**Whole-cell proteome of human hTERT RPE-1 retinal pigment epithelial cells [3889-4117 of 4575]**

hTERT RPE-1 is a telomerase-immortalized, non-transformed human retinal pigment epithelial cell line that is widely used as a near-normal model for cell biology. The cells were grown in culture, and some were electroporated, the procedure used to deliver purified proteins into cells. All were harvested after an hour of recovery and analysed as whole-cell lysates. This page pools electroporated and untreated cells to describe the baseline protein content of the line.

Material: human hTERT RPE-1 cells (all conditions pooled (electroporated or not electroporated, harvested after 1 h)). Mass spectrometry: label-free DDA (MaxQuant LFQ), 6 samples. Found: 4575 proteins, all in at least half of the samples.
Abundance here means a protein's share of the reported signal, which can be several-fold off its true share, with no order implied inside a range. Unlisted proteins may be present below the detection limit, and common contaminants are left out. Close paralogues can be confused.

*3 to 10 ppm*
ABLIM3 (Actin-binding LIM protein 3); ADAM17 (Disintegrin and metalloproteinase domain-containing protein 17); AGFG2 (Arf-GAP domain and FG repeat-containing protein 2); ALG6 (Dolichyl pyrophosphate Man9GlcNAc2 alpha-1,3-glucosyltransferase); ALG9 (Alpha-1,2-mannosyltransferase ALG9); ANAPC10 (Anaphase-promoting complex subunit 10); ANAPC4 (Anaphase-promoting complex subunit 4); ARHGAP5 (Rho GTPase-activating protein 5); ARHGEF12 (Rho guanine nucleotide exchange factor 12); ASCC1 (Activating signal cointegrator 1 complex subunit 1); ASDURF (ASNSD1 upstream open reading frame protein); ASPSCR1 (Tether containing UBX domain for GLUT4); ATG5 (Autophagy protein 5); ATP11C (Phospholipid-transporting ATPase IG); B4GAT1 (Beta-1,4-glucuronyltransferase 1); BLOC1S1 (Biogenesis of lysosome-related organelles complex 1 subunit 1); BOD1 (Biorientation of chromosomes in cell division protein 1); BRD3 (Bromodomain-containing protein 3); C11orf54 (Ester hydrolase C11orf54); C3orf38 (Uncharacterized protein C3orf38); C9orf78 (Splicing factor C9orf78); CA13 (Carbonic anhydrase 13).
CACUL1 (CDK2-associated and cullin domain-containing protein 1); CAPN7 (Calpain-7); CBLL1 (E3 ubiquitin-protein ligase Hakai); CCNA2 (Cyclin-A2); CDC42EP4 (Cdc42 effector protein 4); CDH13 (Cadherin-13); CDK6 (Cyclin-dependent kinase 6); CDK7 (Cyclin-dependent kinase 7); CDKAL1 (Threonylcarbamoyladenosine tRNA methylthiotransferase); CEMIP2 (Cell surface hyaluronidase CEMIP2); CEP131 (Centrosomal protein of 131 kDa); CHAF1A (Chromatin assembly factor 1 subunit A); CHEK1 (Serine/threonine-protein kinase Chk1); CHMP6 (Charged multivesicular body protein 6); CNOT10 (CCR4-NOT transcription complex subunit 10); CNOT4 (CCR4-NOT transcription complex subunit 4); CNTNAP1 (Contactin-associated protein 1); COG3 (Conserved oligomeric Golgi complex subunit 3); COG5 (Conserved oligomeric Golgi complex subunit 5); COMMD5 (COMM domain-containing protein 5); COMMD7 (COMM domain-containing protein 7); COPZ2 (Coatomer subunit zeta-2).
CORO1A (Coronin-1A); CREBBP/EP300 (CREB-binding protein); CRELD2 (Protein disulfide isomerase CRELD2); CRYL1 (Lambda-crystallin homolog); CTDSPL2 (CTD small phosphatase-like protein 2); CUL7 (Cullin-7); CXorf38 (Uncharacterized protein CXorf38); CYLD (Ubiquitin carboxyl-terminal hydrolase CYLD); DBR1 (Lariat debranching enzyme); DDX52 (Probable ATP-dependent RNA helicase DDX52); DHX38 (Pre-mRNA-splicing factor ATP-dependent RNA helicase PRP16); DHX57 (Putative ATP-dependent RNA helicase DHX57); DPCD (Protein DPCD); DTX3L (E3 ubiquitin-protein ligase DTX3L); EGLN1 (Egl nine homolog 1); EHBP1 (EH domain-binding protein 1); EPS8L2 (Epidermal growth factor receptor kinase substrate 8-like protein 2); ERCC1 (DNA excision repair protein ERCC-1); ERCC3 (General transcription and DNA repair factor IIH helicase/translocase subunit XPB); ERCC6 (Chimeric ERCC6-PGBD3 protein); ERF (ETS domain-containing transcription factor ERF); ETFDH (Electron transfer flavoprotein-ubiquinone oxidoreductase, mitochondrial).
EVI5 (Ecotropic viral integration site 5 protein homolog); FAIM (Fas apoptotic inhibitory molecule 1); FAM111A (Serine protease FAM111A); FANCD2 (Fanconi anemia group D2 protein); FAR1 (Fatty acyl-CoA reductase 1); FBN1 (Fibrillin-1); FBXO30 (F-box only protein 30); FIBP (Acidic fibroblast growth factor intracellular-binding protein); FNBP1 (Formin-binding protein 1); FSTL1 (Follistatin-related protein 1); FTSJ1 (tRNA (cytidine(32)/guanosine(34)-2'-O)-methyltransferase); FUT11 (GDP-fucose protein O-fucosyltransferase 4); GDE1 (Glycerophosphodiester phosphodiesterase 1); GGA1 (ADP-ribosylation factor-binding protein GGA1); GINS1 (DNA replication complex GINS protein PSF1); GIT2 (ARF GTPase-activating protein GIT2); GMEB1 (Glucocorticoid modulatory element-binding protein 1); GOLPH3L (Golgi phosphoprotein 3-like); GOSR1 (Golgi SNAP receptor complex member 1); GPR107 (Protein GPR107); H0YC42 (Tumor protein D52); HARS2 (Histidine--tRNA ligase, mitochondrial).
HAUS6 (HAUS augmin-like complex subunit 6); HERC2 (E3 ubiquitin-protein ligase HERC2); HINT3 (Adenosine 5'-monophosphoramidase HINT3); HSP90AB4P (Putative heat shock protein HSP 90-beta 4); INTS11 (Integrator complex subunit 11); INTS12 (Integrator complex subunit 12); INTS4 (Integrator complex subunit 4); ITPRIP (Inositol 1,4,5-trisphosphate receptor-interacting protein); KDM3B (Lysine-specific demethylase 3B); KIF21A (Kinesin-like protein KIF21A); KIF3C (Kinesin-like protein KIF3C); KTI12 (Protein KTI12 homolog); L3HYPDH (Trans-3-hydroxy-L-proline dehydratase); LCMT1 (Leucine carboxyl methyltransferase 1); LIG4 (DNA ligase 4); LPIN1 (Phosphatidate phosphatase LPIN1); LRRC57 (Leucine-rich repeat-containing protein 57); LTV1 (Protein LTV1 homolog); LYRM2 (LYR motif-containing protein 2); MAP3K7 (Mitogen-activated protein kinase kinase kinase 7); MAPK9 (Mitogen-activated protein kinase 9); MBLAC2 (Acyl-coenzyme A thioesterase MBLAC2).
MCCC1 (Methylcrotonoyl-CoA carboxylase subunit alpha, mitochondrial); MECP2 (Methyl-CpG-binding protein 2); METTL14 (N(6)-adenosine-methyltransferase non-catalytic subunit METTL14); MGAT1 (Alpha-1,3-mannosyl-glycoprotein 2-beta-N-acetylglucosaminyltransferase); MGAT2 (Alpha-1,6-mannosyl-glycoprotein 2-beta-N-acetylglucosaminyltransferase); MICALL1 (MICAL-like protein 1); MIEF1 (Mitochondrial ribosome and complex I assembly factor AltMIEF1); MLF2 (Myeloid leukemia factor 2); MOB2 (MOB kinase activator 2); MPP1 (55 kDa erythrocyte membrane protein); MTMR12 (Myotubularin-related protein 12); NAA30 (N-alpha-acetyltransferase 30); NAXD (ATP-dependent (S)-NAD(P)H-hydrate dehydratase); NCBP3 (Nuclear cap-binding protein subunit 3); NCK1 (SH2/SH3 adapter protein NCK1); NCKIPSD (NCK-interacting protein with SH3 domain); NCOA7 (Nuclear receptor coactivator 7); NCS1 (Neuronal calcium sensor 1); NDE1 (Nuclear distribution protein nudE homolog 1); NECAP1 (Adaptin ear-binding coat-associated protein 1); NFATC2IP (NFATC2-interacting protein); NFIB (Nuclear factor 1 B-type).
NFKBIB (NF-kappa-B inhibitor beta); NOL10 (Nucleolar protein 10); NSMCE2 (E3 SUMO-protein ligase NSE2); NUDT16L1 (Tudor-interacting repair regulator protein); OAS3 (2'-5'-oligoadenylate synthase 3); ODR4 (Protein odr-4 homolog); ORC5 (Origin recognition complex subunit 5); OTUD7B (OTU domain-containing protein 7B); PANK4 (4'-phosphopantetheine phosphatase); PATL1 (Protein PAT1 homolog 1); PBXIP1 (Pre-B-cell leukemia transcription factor-interacting protein 1); PCK2 (Phosphoenolpyruvate carboxykinase [GTP], mitochondrial); PDCL (Phosducin-like protein); PDF (Peptide deformylase, mitochondrial); PEG10 (Retrotransposon-derived protein PEG10); PHKG2 (Phosphorylase b kinase gamma catalytic chain, liver/testis isoform); PI4KB (Phosphatidylinositol 4-kinase beta); PIK3C3 (Phosphatidylinositol 3-kinase catalytic subunit type 3); PLEKHF2 (Pleckstrin homology domain-containing family F member 2); POGLUT2 (Protein O-glucosyltransferase 2); PPWD1 (Peptidylprolyl isomerase domain and WD repeat-containing protein 1); PRKAR2B (cAMP-dependent protein kinase type II-beta regulatory subunit).
PRPF38B (Pre-mRNA-splicing factor 38B); PTPRK (Receptor-type tyrosine-protein phosphatase kappa); PXK (PX domain-containing protein kinase-like protein); RASAL2 (Ras GTPase-activating protein nGAP); RBM19 (Probable RNA-binding protein 19); RBM7 (RNA-binding protein 7); RBPMS (RNA-binding protein with multiple splicing); RCC1L (RCC1-like G exchanging factor-like protein); RGPD3/RGPD4 (RanBP2-like and GRIP domain-containing protein 3); RHOT1 (Mitochondrial Rho GTPase 1); RIDA (2-iminobutanoate/2-iminopropanoate deaminase); RPS6KA1 (Ribosomal protein S6 kinase alpha-1); RRP8 (Ribosomal RNA-processing protein 8); RSRC2 (Arginine/serine-rich coiled-coil protein 2); RUFY2 (RUN and FYVE domain-containing protein 2); RUNX1 (Runt-related transcription factor 1); SDCCAG8 (Serologically defined colon cancer antigen 8); SELENOS (Selenoprotein S); SELENOT (Thioredoxin reductase-like selenoprotein T); SETD3 (Actin-histidine N-methyltransferase); SFSWAP (Splicing factor, suppressor of white-apricot homolog); SGPP1 (Sphingosine-1-phosphate phosphatase 1).
SLC27A1 (Long-chain fatty acid transport protein 1); SLC30A9 (Proton-coupled zinc antiporter SLC30A9, mitochondrial); SMAD5 (Mothers against decapentaplegic homolog 5); SMIM12 (Small integral membrane protein 12); SNX7 (Sorting nexin-7); SP1 (Transcription factor Sp1); SPAG5 (Sperm-associated antigen 5); SPG21 (Maspardin); SPG7 (Mitochondrial inner membrane m-AAA protease component paraplegin); SRGAP1 (SLIT-ROBO Rho GTPase-activating protein 1); SSNA1 (Microtubule nucleation factor SSNA1); STK17A (Serine/threonine-protein kinase 17A); SUMF1 (Formylglycine-generating enzyme); SUOX (Sulfite oxidase, mitochondrial); SURF2 (Surfeit locus protein 2); SV2A (Synaptic vesicle glycoprotein 2A); SYNC (Syncoilin); TACC3 (Transforming acidic coiled-coil-containing protein 3); TAP2 (Antigen peptide transporter 2); TARS2 (Threonine--tRNA ligase, mitochondrial); TBC1D17 (TBC1 domain family member 17); TCF12 (Transcription factor 12).
TK1 (Thymidine kinase, cytosolic); TMED8 (Protein TMED8); TMEM65 (Transmembrane protein 65); TMEM87A (Transmembrane protein 87A); TMPPE (Transmembrane protein with metallophosphoesterase domain); TOM1L1 (TOM1-like protein 1); TOX4 (TOX high mobility group box family member 4); TP53BP2 (Apoptosis-stimulating of p53 protein 2); TPD52L1 (Tumor protein D53); TRAF6 (TNF receptor-associated factor 6); TRAPPC11 (Trafficking protein particle complex subunit 11); TRAPPC5 (Trafficking protein particle complex subunit 5); TREX1 (Three-prime repair exonuclease 1); TRIM24 (Transcription intermediary factor 1-alpha); TRIM26 (Tripartite motif-containing protein 26); TRIM56 (E3 ubiquitin-protein ligase TRIM56); UGT8 (2-hydroxyacylsphingosine 1-beta-galactosyltransferase); USP34 (Ubiquitin carboxyl-terminal hydrolase 34); USP8 (Ubiquitin carboxyl-terminal hydrolase 8); UXT (Protein UXT); VEZF1 (Vascular endothelial zinc finger 1); VWA8 (von Willebrand factor A domain-containing protein 8).
WDR74 (WD repeat-containing protein 74); YIPF3 (Protein YIPF3); YTHDF1 (YTH domain-containing family protein 1); ZFAND5 (AN1-type zinc finger protein 5); ZFP36L1 (mRNA decay activator protein ZFP36L1); ZMYND8 (MYND-type zinc finger-containing chromatin reader ZMYND8); ZNF593 (Zinc finger protein 593); ZNF830 (Zinc finger protein 830); ZNG1B/ZNG1A (Zinc-regulated GTPase metalloprotein activator 1B).